**Bos taurus PABPC1L, Poly(A) binding protein cytoplasmic 1 like**

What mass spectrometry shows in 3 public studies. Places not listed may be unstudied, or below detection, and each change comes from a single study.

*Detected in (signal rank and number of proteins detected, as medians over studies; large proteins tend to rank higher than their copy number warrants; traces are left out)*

- oocytes; #100 of 840 (1 study)
- 4-6 cell embryo; #640 of 1600 (1 study)
- embryo; #820 of 1700 (1 study)
- 8-12 cell embryo; #1000 of 1600 (1 study)